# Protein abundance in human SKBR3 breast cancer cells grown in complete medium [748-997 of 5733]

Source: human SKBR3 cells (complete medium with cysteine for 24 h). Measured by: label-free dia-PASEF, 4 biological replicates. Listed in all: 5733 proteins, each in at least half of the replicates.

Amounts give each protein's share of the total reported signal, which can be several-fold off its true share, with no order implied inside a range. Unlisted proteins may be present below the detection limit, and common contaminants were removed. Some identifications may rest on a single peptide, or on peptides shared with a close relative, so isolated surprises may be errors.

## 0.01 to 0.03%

| Gene | Protein name |
| --- | --- |
| AAMDC | Mth938 domain-containing protein |
| ACTR3 | Actin-related protein 3 |
| AHCY | Adenosylhomocysteinase |
| ALDH2 | Aldehyde dehydrogenase, mitochondrial |
| ANXA11 | Annexin A11 |
| ANXA7 | Annexin A7 |
| APEH | Acylamino-acid-releasing enzyme |
| ARF1 | ADP-ribosylation factor 1 |
| ARFGAP1 | ADP-ribosylation factor GTPase-activating protein 1 |
| ARHGDIB | Rho GDP-dissociation inhibitor 2 |
| ASAH1 | Acid ceramidase |
| ATP5ME | ATP synthase F(0) complex subunit e, mitochondrial |
| ATP6V1F | V-type proton ATPase subunit F |
| ATXN2L | Ataxin-2-like protein |
| BAG6 | Large proline-rich protein BAG6 |
| BCAM | Basal cell adhesion molecule |
| BLVRB | Flavin reductase (NADPH) |
| BRIX1 | Ribosome biogenesis protein BRX1 homolog |
| C6orf132 | Uncharacterized protein C6orf132 |
| CAND1 | Cullin-associated NEDD8-dissociated protein 1 |
| CAPN2 | Calpain-2 catalytic subunit |
| CBR1 | Carbonyl reductase [NADPH] 1 |
| CCAR1 | Cell division cycle and apoptosis regulator protein 1 |
| CCDC124 | Coiled-coil domain-containing protein 124 |
| CCS | Copper chaperone for superoxide dismutase |
| CCT7 | T-complex protein 1 subunit eta |
| CD2BP2 | CD2 antigen cytoplasmic tail-binding protein 2 |
| CDC37 | Hsp90 co-chaperone Cdc37 |
| CDC5L | Cell division cycle 5-like protein |
| CHCHD3 | MICOS complex subunit MIC19 |
| CHMP2B | Charged multivesicular body protein 2b |
| CKS1B | Cyclin-dependent kinases regulatory subunit 1 |
| CLINT1 | Clathrin interactor 1 |
| CLU | Clusterin |
| CNDP2 | Cytosolic non-specific dipeptidase |
| CNN3 | Calponin-3 |
| COA7 | Cytochrome c oxidase assembly factor 7 |
| CRKL | Crk-like protein |
| CSE1L | Exportin-2 |
| CSNK1D | Casein kinase I isoform delta |
| CSTF2 | Cleavage stimulation factor subunit 2 |
| CTNNA1 | Catenin alpha-1 |
| CTNND1 | Catenin delta-1 |
| CTSC | Dipeptidyl peptidase 1 |
| CYB5A | Cytochrome b5 |
| DBN1 | Drebrin |
| DDAH2 | Putative hydrolase DDAH2 |
| DDX3X | ATP-dependent RNA helicase DDX3X |
| DHX15 | ATP-dependent RNA helicase DHX15 |
| DIAPH1 | Protein diaphanous homolog 1 |
| DLD | Dihydrolipoyl dehydrogenase, mitochondrial |
| DLGAP4 | Disks large-associated protein 4 |
| DNAJA1 | DnaJ homolog subfamily A member 1 |
| DNAJA2 | DnaJ homolog subfamily A member 2 |
| DNAJB11 | DnaJ homolog subfamily B member 11 |
| DNAJC2 | DnaJ homolog subfamily C member 2 |
| DNAJC3 | DnaJ homolog subfamily C member 3 |
| DNAJC8 | DnaJ homolog subfamily C member 8 |
| EEA1 | Early endosome antigen 1 |
| EFEMP1 | EGF-containing fibulin-like extracellular matrix protein 1 |
| EFHD1 | EF-hand domain-containing protein D1 |
| EIF2B5 | Translation initiation factor eIF2B subunit epsilon |
| EIF3A | Eukaryotic translation initiation factor 3 subunit A |
| EIF3B | Eukaryotic translation initiation factor 3 subunit B |
| EIF3C | Eukaryotic translation initiation factor 3 subunit C |
| EIF3I | Eukaryotic translation initiation factor 3 subunit I |
| EIF4E | Eukaryotic translation initiation factor 4E |
| EIF4EBP1 | Eukaryotic translation initiation factor 4E-binding protein 1 |
| ELAVL1 | ELAV-like protein 1 |
| ENY2 | Transcription and mRNA export factor ENY2 |
| EPRS1 | Bifunctional glutamate/proline--tRNA ligase |
| EPS8L1 | Epidermal growth factor receptor kinase substrate 8-like protein 1 |
| FAM120A | Constitutive coactivator of PPAR-gamma-like protein 1 |
| FAM204A | Protein FAM204A |
| FAM25A/FAM25C/FAM25G | Protein FAM25A |
| FARSA | Phenylalanine--tRNA ligase alpha subunit |
| FEN1 | Flap endonuclease 1 |
| FH | Fumarate hydratase, mitochondrial |
| FIP1L1 | Pre-mRNA 3'-end-processing factor FIP1 |
| FKBP10 | Peptidyl-prolyl cis-trans isomerase FKBP10 |
| FLNA | Filamin-A |
| FTO | Alpha-ketoglutarate-dependent dioxygenase FTO |
| GADD45GIP1 | Large ribosomal subunit protein mL64 |
| GAR1 | H/ACA ribonucleoprotein complex subunit 1 |
| GEMIN5 | Gem-associated protein 5 |
| GLRX3 | Glutaredoxin-3 |
| GOLGB1 | Golgin subfamily B member 1 |
| GOLM1 | Golgi membrane protein 1 |
| GORASP2 | Golgi reassembly-stacking protein 2 |
| GOSR1 | Golgi SNAP receptor complex member 1 |
| GOT2 | Aspartate aminotransferase, mitochondrial |
| GRPEL1 | GrpE protein homolog 1, mitochondrial |
| GSN | Gelsolin |
| GSTP1 | Glutathione S-transferase P |
| HADH | Hydroxyacyl-coenzyme A dehydrogenase, mitochondrial |
| HAT1 | Histone acetyltransferase type B catalytic subunit |
| HIBADH | 3-hydroxyisobutyrate dehydrogenase, mitochondrial |
| HINT2 | Adenosine 5'-monophosphoramidase HINT2 |
| HMG20A | High mobility group protein 20A |
| HP1BP3 | Heterochromatin protein 1-binding protein 3 |
| HSD17B10 | 3-hydroxyacyl-CoA dehydrogenase type-2 |
| HSPA4L | Heat shock 70 kDa protein 4L |
| HUWE1 | E3 ubiquitin-protein ligase HUWE1 |
| IMPDH2 | Inosine-5'-monophosphate dehydrogenase 2 |
| IPO7 | Importin-7 |
| IRGQ | Immunity-related GTPase family Q protein |
| ITPA | Inosine triphosphate pyrophosphatase |
| KPNA4 | Importin subunit alpha-3 |
| LIN7C | Protein lin-7 homolog C |
| LLPH | Protein LLP homolog |
| LPP | Lipoma-preferred partner |
| LRRC47 | Leucine-rich repeat-containing protein 47 |
| MARK2 | Serine/threonine-protein kinase MARK2 |
| MAVS | Mitochondrial antiviral-signaling protein |
| MBNL1 | Muscleblind-like protein 1 |
| MCRIP1 | Mapk-regulated corepressor-interacting protein 1 |
| MDP1 | Magnesium-dependent phosphatase 1 |
| MESD | LRP chaperone MESD |
| MIX23 | Protein MIX23 |
| MKI67 | Proliferation marker protein Ki-67 |
| MMTAG2 | Multiple myeloma tumor-associated protein 2 |
| MPHOSPH10 | U3 small nucleolar ribonucleoprotein protein MPP10 |
| MRPL49 | Large ribosomal subunit protein mL49 |
| MRPS12 | Small ribosomal subunit protein uS12m |
| MT2A | Metallothionein-2 |
| MTA2 | Metastasis-associated protein MTA2 |
| MTCL2 | Microtubule cross-linking factor 2 |
| MTHFD1 | C-1-tetrahydrofolate synthase, cytoplasmic |
| MYL1 | Myosin light chain 1/3, skeletal muscle isoform |
| MYO18A | Unconventional myosin-XVIIIa |
| NANS | N-acetylneuraminate-9-phosphate synthase |
| NARS1 | Asparagine--tRNA ligase, cytoplasmic |
| NDRG3 | Protein NDRG3 |
| NDUFA5 | NADH dehydrogenase [ubiquinone] 1 alpha subcomplex subunit 5 |
| NDUFA8 | NADH dehydrogenase [ubiquinone] 1 alpha subcomplex subunit 8 |
| NDUFS4 | NADH dehydrogenase [ubiquinone] iron-sulfur protein 4, mitochondrial |
| NDUFS5 | NADH dehydrogenase [ubiquinone] iron-sulfur protein 5 |
| NOL3 | Nucleolar protein 3 |
| NOLC1 | Nucleolar and coiled-body phosphoprotein 1 |
| NOP56 | Nucleolar protein 56 |
| NUBP1 | Cytosolic Fe-S cluster assembly factor NUBP1 |
| NUDCD3 | NudC domain-containing protein 3 |
| NUP153 | Nuclear pore complex protein Nup153 |
| NUP214 | Nuclear pore complex protein Nup214 |
| OTUB1 | Ubiquitin thioesterase OTUB1 |
| PABPC4 | Polyadenylate-binding protein 4 |
| PAF1 | RNA polymerase II-associated factor 1 homolog |
| PAFAH1B3 | Platelet-activating factor acetylhydrolase IB subunit alpha1 |
| PAXX | Protein PAXX |
| PCP4 | Calmodulin regulator protein PCP4 |
| PDLIM2 | PDZ and LIM domain protein 2 |
| PIN1 | Peptidyl-prolyl cis-trans isomerase NIMA-interacting 1 |
| PLEKHA7 | Pleckstrin homology domain-containing family A member 7 |
| PLS3 | Plastin-3 |
| PNPO | Pyridoxine-5'-phosphate oxidase |
| POLR1D | DNA-directed RNA polymerases I and III subunit RPAC2 |
| POLR1G | DNA-directed RNA polymerase I subunit RPA34 |
| POLR2F | DNA-directed RNA polymerases I, II, and III subunit RPABC2 |
| PPIL4 | Peptidyl-prolyl cis-trans isomerase-like 4 |
| PPL | Periplakin |
| PPP1R13L | RelA-associated inhibitor |
| PPP1R14B | Protein phosphatase 1 regulatory subunit 14B |
| PPP1R2 | Protein phosphatase inhibitor 2 |
| PQBP1 | Polyglutamine-binding protein 1 |
| PRPF6 | Pre-mRNA-processing factor 6 |
| PSMA7 | Proteasome subunit alpha type-7 |
| PSMC3 | 26S proteasome regulatory subunit 6A |
| PSMD9 | 26S proteasome non-ATPase regulatory subunit 9 |
| PSME3 | Proteasome activator complex subunit 3 |
| RAB11FIP1 | Rab11 family-interacting protein 1 |
| RBM28 | RNA-binding protein 28 |
| RBM39 | RNA-binding protein 39 |
| RNF2 | E3 ubiquitin-protein ligase RING2 |
| RPL10A | Large ribosomal subunit protein uL1 |
| RPL15 | Large ribosomal subunit protein eL15 |
| RPL30 | Large ribosomal subunit protein eL30 |
| RPL32 | Large ribosomal subunit protein eL32 |
| RPL5 | Large ribosomal subunit protein uL18 |
| RPN1 | Dolichyl-diphosphooligosaccharide--protein glycosyltransferase subunit 1 |
| RPS15 | Small ribosomal subunit protein uS19 |
| RPS17 | Small ribosomal subunit protein eS17 |
| RRP1 | Ribosomal RNA processing protein 1 homolog A |
| RRS1 | Ribosome biogenesis regulatory protein homolog |
| RSL1D1 | Ribosomal L1 domain-containing protein 1 |
| S100A8 | Protein S100-A8 |
| SAR1A | Small COPII coat GTPase SAR1A |
| SCFD1 | Sec1 family domain-containing protein 1 |
| SDF4 | 45 kDa calcium-binding protein |
| SETD7 | Histone-lysine N-methyltransferase SETD7 |
| SF3B1 | Splicing factor 3B subunit 1 |
| SF3B5 | Splicing factor 3B subunit 5 |
| SH3GLB1 | Endophilin-B1 |
| SLC1A5 | Neutral amino acid transporter B(0) |
| SMAP | Small acidic protein |
| SNAP29 | Synaptosomal-associated protein 29 |
| SNRNP200 | U5 small nuclear ribonucleoprotein 200 kDa helicase |
| SNRPD3 | Small nuclear ribonucleoprotein Sm D3 |
| SNRPG/SNRPGP15 | Small nuclear ribonucleoprotein G |
| SNX12 | Sorting nexin-12 |
| SON | Protein SON |
| SPTBN1 | Spectrin beta chain, non-erythrocytic 1 |
| SPTBN2 | Spectrin beta chain, non-erythrocytic 2 |
| SRP14 | Signal recognition particle 14 kDa protein |
| SRRM1 | Serine/arginine repetitive matrix protein 1 |
| SRSF10 | Serine/arginine-rich splicing factor 10 |
| SRSF11 | Serine/arginine-rich splicing factor 11 |
| SRSF5 | Serine/arginine-rich splicing factor 5 |
| SRXN1 | Sulfiredoxin-1 |
| STRAP | Serine-threonine kinase receptor-associated protein |
| STRN | Striatin |
| STUB1 | E3 ubiquitin-protein ligase CHIP |
| STX6 | Syntaxin-6 |
| STX7 | Syntaxin-7 |
| SUGT1 | Protein SGT1 homolog |
| SYNGR2 | Synaptogyrin-2 |
| TACSTD2 | Tumor-associated calcium signal transducer 2 |
| TAF15 | TATA-binding protein-associated factor 2N |
| TARDBP | TAR DNA-binding protein 43 |
| TAX1BP3 | Tax1-binding protein 3 |
| TFG | Protein TFG |
| TLN1 | Talin-1 |
| TM9SF2 | Transmembrane 9 superfamily member 2 |
| TOM1 | Target of Myb1 membrane trafficking protein |
| TOMM20 | Mitochondrial import receptor subunit TOM20 homolog |
| TRA2B | Transformer-2 protein homolog beta |
| TRIP6 | Thyroid receptor-interacting protein 6 |
| TRPS1 | Zinc finger transcription factor Trps1 |
| TSSC4 | U5 small nuclear ribonucleoprotein TSSC4 |
| TXNL1 | Thioredoxin-like protein 1 |
| U2AF2 | Splicing factor U2AF 65 kDa subunit |
| U2SURP | U2 snRNP-associated SURP motif-containing protein |
| UBA1 | Ubiquitin-like modifier-activating enzyme 1 |
| UBE2N | Ubiquitin-conjugating enzyme E2 N |
| UBXN7 | UBX domain-containing protein 7 |
| VAPA | Vesicle-associated membrane protein-associated protein A |
| VDAC1 | Non-selective voltage-gated ion channel VDAC1 |
| VPS35 | Vacuolar protein sorting-associated protein 35 |
| WASF2 | Actin-binding protein WASF2 |
| WBP2 | WW domain-binding protein 2 |
| XRCC5 | X-ray repair cross-complementing protein 5 |
| XRCC6 | X-ray repair cross-complementing protein 6 |
| XRN2 | 5'-3' exoribonuclease 2 |
| YTHDF1 | YTH domain-containing family protein 1 |
| YWHAH | 14-3-3 protein eta |
| ZC2HC1A | Zinc finger C2HC domain-containing protein 1A |
| ZC3H15 | Zinc finger CCCH domain-containing protein 15 |
| ZC3HAV1 | Zinc finger CCCH-type antiviral protein 1 |
| ZNF324 | Zinc finger protein 324A |
| ZNF593 | Zinc finger protein 593 |
| ZPR1 | Zinc finger protein ZPR1 |